# Slc37a2 (Glucose-6-phosphate exchanger SLC37A2) in Mus musculus

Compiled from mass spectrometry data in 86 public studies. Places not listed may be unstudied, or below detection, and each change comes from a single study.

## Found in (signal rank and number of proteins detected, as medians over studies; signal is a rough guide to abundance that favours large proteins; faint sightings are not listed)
• osteoclasts	rank 190 of 3400 (1 study)
• Hoxb8-derived macrophages	rank 550 of 5100 (2 studies, 460 to 640)
• bone marrow-derived macrophages	rank 810 of 5600 (10 studies, middle half 490 to 1700)
• cultured microglia	rank 1000 of 7000 (1 study)
• gonadal white adipocytes	rank 1200 of 7600 (1 study)
• J774A.1 cells	rank 1200 of 5900 (1 study)
• splenic red pulp macrophages	rank 1400 of 6400 (1 study)
• feces	rank 570 of 990 (1 study)
• BV-2 cells	rank 1700 of 6200 (3 studies, 1500 to 2600)
• bone marrow-derived macrophages (Mus musculus with Mycobacterium avium)	rank 1000 of 2100 (1 study)
• cecum	rank 1400 of 4200 (1 study)
• IMG microglial cells	rank 2000 of 7700 (2 studies, 1800 to 2300)
• brain endothelial cells	rank 2100 of 7200 (1 study)
• liver-recruited macrophages	rank 1700 of 4600 (1 study)
• preosteoclasts	rank 1900 of 5600 (1 study)
• immortalized bone marrow-derived macrophages	rank 2200 of 6300 (1 study)
• spinal cord macrophages	rank 2900 of 8400 (1 study)
• RAW264.7 cells	rank 2300 of 5300 (3 studies, 2300 to 3400)
• visceral adipose tissue	rank 3300 of 8700 (1 study)
• RAW264.7 cells (Mus musculus with Streptococcus suis)	rank 1900 of 2800 (1 study)
• alveolar macrophages	rank 2300 of 4000 (1 study)
• immortalized macrophages	rank 2600 of 4900 (1 study)
• colon	rank 2600 of 4800 (3 studies, 1800 to 4100)
• primary myoblasts	rank 2400 of 4100 (1 study)
• blastocyst	rank 2500 of 4200 (1 study)
• distal colon	rank 3100 of 6000 (1 study)
• CD8+ T cells	rank 3800 of 7700 (1 study)
• paw skin	rank 3700 of 6900 (2 studies, 3400 to 3900)
• colon epithelium (Mus musculus with Citrobacter rodentium)	rank 3500 of 6300 (1 study)
• microglia	rank 3200 of 5200 (7 studies, 660 to 3500)
• γδT17 cells	rank 3700 of 6100 (1 study)
• spleen	rank 4600 of 8500 (4 studies, 3400 to 5300)
• testis	rank 4700 of 8600 (1 study)
• BMA3.1A7 cells	rank 3800 of 5500 (1 study)
• embryonic fibroblasts	rank 4800 of 8800 (1 study)
• liver	rank 4400 of 7300 (2 studies, 2700 to 6200)
• muscle stem cells	rank 4300 of 6900 (1 study)
• intestine	rank 4700 of 7800 (2 studies, 4600 to 4700)
• intestinal epithelial cells	rank 4700 of 7300 (1 study)
• C2C12 cells	rank 4700 of 7200 (1 study)
• colon epithelial cells	rank 4700 of 6800 (1 study)
• thymus	rank 5100 of 7900 (2 studies, 4900 to 5300)
• podocytes	rank 5100 of 7400 (1 study)
• subcutaneous adipose tissue	rank 5600 of 8700 (1 study)
• kidney glomerulus	rank 5700 of 8800 (1 study)

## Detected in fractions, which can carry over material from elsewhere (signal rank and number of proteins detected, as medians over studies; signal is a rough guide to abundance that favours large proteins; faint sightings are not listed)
• RAW264.7 cells, phagosomes	rank 250 of 2800 (1 study)
• bone marrow-derived macrophages, phagosomes	rank 480 of 2100 (1 study)
• gonadal white adipocytes, culture medium	rank 2000 of 6900 (1 study)

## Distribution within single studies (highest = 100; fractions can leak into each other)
• cultured microglia 100, BV-2 cells 44, microglia 9

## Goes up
• activated vs naive, in primary B cells from mouse lymph nodes: quantified only in Activated control (n=3)
• LPS and IL-4 (24 h) vs naive, in CD19+ B cells sorted from lymph nodes of adult C57BL/6 mice: 2.6× (n=3)
• anti-CD40 + IL-4 (40 h) vs naive, in B cells purified from lymph nodes of adult C57BL/6 mice: 16× (n=3)
• anti-IgM + anti-CD40 + IL-4 (40 h) vs naive, in B cells purified from lymph nodes of adult C57BL/6 mice: 17× (n=3)
• anti-IgM + IL-4 (40 h) vs naive, in B cells purified from lymph nodes of adult C57BL/6 mice: 12× (n=3)
• blastocyst vs full-grown oocyte, in blastocysts from C57BL/6J female x PWK/PhJ male mice, cultured in vitro from 8-cell embryos vs full-grown oocytes of C57BL/6J female mice: quantified only in Blastocyst (n=2)
• Compound 27 Elovl1 inhibitor (7 days) vs vehicle, in membrane fraction of bone marrow cells from INR leukemic mice co-cultured with bone marrow endothelial cells: 3.7× (n=3)
• FOXK1 overexpression vs empty vector, both activated with CD3/CD28 for 24 h, in primary CD4+ T cells from mice transduced with a Foxk1 vector vs primary CD4+ T cells from mice transduced with an empty vector: 1.8× (n=4)
• FOXK1 overexpression vs empty vector, both activated with CD3/CD28 for 48 h, in primary CD4+ T cells from mice transduced with a Foxk1 vector vs primary CD4+ T cells from mice transduced with an empty vector: 2.1× (n=4)
• CD3/CD28 activation for 24 h vs non-stimulated, empty vector, in primary CD4+ T cells from mice transduced with an empty vector: quantified only in Control 24 h (n=4)
• CD3/CD28 activation for 48 h vs non-stimulated, empty vector, in primary CD4+ T cells from mice transduced with an empty vector: quantified only in Control 48 h (n=4)
• C. rodentium-attached vs non-attached cells, wild-type infection at 6 dpi, in EpCAM+ colonic epithelial cells sorted from distal colon of C57BL/6 mice: 1.5× (n=3)
• adenine-induced chronic kidney disease vs control diet, both vehicle-treated, in tibial cortical bone of adult male C57BL/6JCrl mice with bone marrow removed: 2.7× (n=5)
• 8 weeks high-fat diet vs 8 weeks regular chow, in epididymal visceral white adipose tissue of mice: 11× (n=5)
• 4 weeks high-fat diet then 4 weeks chow vs 8 weeks regular chow, in epididymal visceral white adipose tissue of mice: 17× (n=5)
• Coxiella burnetii infection vs uninfected, in extracellular vesicles from J774 mouse macrophage cultures: 2×
• CDAHFD vs regular chow, in liver of mice: 1.8× (n=6)
• hepatocyte-specific Atg7 knockout vs control, in cytoplasmic fraction of livers from 3-month-old C57BL/6 mice: 3.9×
• high-fat diet vs normal chow diet, in liver of mice: 1.6× (n=8)
• bleomycin-induced fibrosis at day 28 vs healthy day 0, in lung tissue of mice: 3.8× (n=4)
• APP NL-G-F knock-in vs wild type, 12 months old, in CD11b-positive microglia isolated from cerebrum of mice: 1.6× (n=3)
• Cln3Δex7/8 homozygous vs control, at 12 months of age, in acutely isolated (CD11b MACS) microglia from mice: 1.8× (n=4)
• Tmed6 knockdown vs control, in mouse MIN6 pancreatic beta-cells: 1.6× (n=4)
• ERK inhibitor (24 h) vs DMSO, in primary myoblasts isolated from mouse gastrocnemius muscle and expanded in culture: 2.2× (n=3)
• Pkp2 conditional knockout vs control, in right ventricle of mice: 2.8× (n=5)
• imiquimod with vehicle gel vs vehicle gel only, in back skin of adult mice: 2.6× (n=6)
• 4 weeks vs 1 week of age, in spleen of C57BL/6J mice: 1.6× (n=10)
• high-fat diet vs control diet, in visceral white adipose tissue of adult male C57BL/6 mice: quantified only in HFD (n=6)
• high-fat diet in low responders vs control diet, in visceral white adipose tissue of adult male C57BL/6 mice: quantified only in HFD low responders (n=6)

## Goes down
• anti-IgM (40 h) vs naive, in B cells purified from lymph nodes of adult C57BL/6 mice: 3.9× (n=3)
• DSS colitis vs untreated, in FFPE colon tissue of mice: 5× (n=3)
• wild-type C. rodentium-attached cells (6 dpi) vs uninfected, in EpCAM+ colonic epithelial cells sorted from distal colon of C57BL/6 mice: 3.5× (n=3)
• CRM12 C. rodentium-attached cells (6 dpi) vs uninfected, in EpCAM+ colonic epithelial cells sorted from distal colon of C57BL/6 mice: 3.5× (n=3)
• CCDC134 knockout vs control sgRen, in Hoxb8-immortalized myeloid progenitors from C57BL/6 mice differentiated into macrophages in culture: 1.6× (n=4)
• LPS (24 h) vs untreated, in wild type cells, in immortalized adult-derived mouse microglial (IMG) cells: 1.8× (n=3)
• LPS (24 h) vs untreated, in Kdm5b knockout cells, in immortalized adult-derived mouse microglial (IMG) cells: 1.8× (n=3)
• Kdm5b knockout pool vs wild type, both with LPS for 24 h, in immortalized adult-derived mouse microglial (IMG) cells: 1.5× (n=3)
• LPS (6 h) vs untreated, in immortalized mouse macrophages (wild type): 3.1× (n=3)
• LPS (24 h) vs untreated, in immortalized mouse macrophages (wild type): 2.9× (n=3)
• LPS (6 h) vs untreated, in MARCKS knockout cells, in immortalized mouse macrophages with CRISPR MARCKS knockout: 2.9× (n=3)
• LPS (24 h) vs untreated, in MARCKS knockout cells, in immortalized mouse macrophages with CRISPR MARCKS knockout: 3.2× (n=3)
• wild-type Citrobacter rodentium infection vs uninfected, in intestinal epithelial cells isolated from the colon of mice: 5.7× (n=2)
• anti-THSD7A IgG vs control IgG, in wild-type mice, in isolated glomeruli of mice: 1.5× (n=7)
• p62 T352A knock-in vs p62 wild type, both with hepatocyte Atg7 knockout, in cytoplasmic fraction of livers from 3-month-old C57BL/6 mice: 2.5×
• monocytic MDSC vs TAM, in purified monocytic myeloid-derived suppressor cells differentiated ex vivo from bone marrow of C57BL/6 mice vs ex vivo differentiated bone marrow-derived myeloid cells of C57BL/6 mice cultured in B16F0-MCSF conditioned medium: 5.6× (n=3)

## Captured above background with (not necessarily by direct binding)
• LysoTag lysosome IP vs mock IP, VPS35 D620N, in anti-HA pull-downs from immortalized mouse embryonic fibroblasts: quantified only in D620N lysosome IP (n=6)
• LysoTag lysosome IP vs mock IP, in anti-HA pull-downs from homozygous VPS35 D620N knock-in mouse embryonic fibroblasts: quantified only in DMSO lysosome IP (n=6)
• HRP-coated E. coli phagosome labeling vs unlabeled E. coli control, in phagosome lumen proximity-labeling pull-downs from immortalized mouse bone marrow-derived macrophages: quantified only in HRP E. coli (n=3)
• hydroxylamine-treated vs no-hydroxylamine control, untreated cells, in acyl-biotin exchange pull-downs from immortalized mouse bone marrow-derived macrophages: quantified only in untreated HA+ (n=3)
• hydroxylamine-treated vs no-hydroxylamine control, LPS-stimulated cells, in acyl-biotin exchange pull-downs from immortalized mouse bone marrow-derived macrophages: quantified only in LPS HA+ (n=3)
• p3xFlag-HMGB1 pull-down vs non-tagged HMGB1 control, both LPS-treated, in anti-FLAG pull-downs from culture supernatant of mouse SIM-A9 microglial cells with doxycycline-induced HMGB1 expression: 4× (n=3)